# Primary metabolites in softneck garlic cloves (Allium sativum)

Softneck garlic from a grocery store was peeled, chopped, freeze-dried and powdered, then profiled for sugars, organic acids, amino acids and related primary metabolites by derivatization and gas chromatography–time-of-flight mass spectrometry. Garlic bulbs store carbohydrate largely as fructans built from sucrose.

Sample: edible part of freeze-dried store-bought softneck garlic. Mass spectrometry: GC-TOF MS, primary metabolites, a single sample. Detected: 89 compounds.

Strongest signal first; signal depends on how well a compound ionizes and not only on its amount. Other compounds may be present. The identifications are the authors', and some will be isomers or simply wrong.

  Citric acid
  Sucrose
  Fructose
  Raffinose
  1-Kestose
  Ornithine
  Citrulline
  Alanine
  Lysine
  Pyruvic acid
  Serine
  Palmitic acid
  Proline
  Valine
  UDP-glucuronic acid
  Isocitric acid
  Histidine
  Glycerol
  Itaconic acid
  Threonine
  N-Acetylputrescine
  Tryptophan
  Glucose 1-phosphate
  Phenylpyruvic acid
  Arachidic acid
  Succinic acid
  Glycine
  Fucose
  Arabitol
  Pipecolic acid
  Cysteine
  Urea
  Aconitic acid
  Heptadecanoic acid
  N6,N6,N6-Trimethyllysine
  Pyrophosphate
  Nicotinic acid
  beta-Alanine
  Linolenic acid
  Linoleic acid
  2-Deoxyerythritol
  Galactose 6-phosphate
  Cellobiose
  Glycerol 3-phosphate
  1,6-Anhydro-D-galactose
  2-Ketoisocaproic acid
  Octadecanol
  Myristic acid
  Glutamyl-valine
  Nicotianamine
  Spermidine
  Uracil
  Dihydroxyacetone
  MG 18:0
  MG 16:0
  4-Hydroxybenzoic acid
  5'-Methylthioadenosine
  Pseudouridine
  Ribonic acid
  Inositol 4-phosphate
  2,5-Dihydroxypyrazine
  Phenylethylamine
  Nicotinamide
  Hydroquinone
  2-Hydroxyglutaric acid
  Palmitoleic acid
  Linoleic acid methyl ester
  Squalene
  Salicylic acid
  Methylmaleic acid
  Cinnamic acid
  Glycerol 2-phosphate
  Coniferin
  Gluconic acid
  Malonic acid
  Ferulic acid
  Maltotriose
  Hexacosanoic acid
  Uric acid
  Guanidinosuccinic acid
  Arbutin
  Erythrono-1,4-lactone
  Panose
  Uridine
  Erythrose
  Ribulose 5-phosphate
  Dihydroxymalonic acid
  Trisaccharide
  Melezitose

Sucrose, fructose, raffinose and 1-kestose, the simplest fructan, are prominent, consistent with fructan storage in the bulb. Ornithine, citrulline, alanine and lysine are the leading amino acids.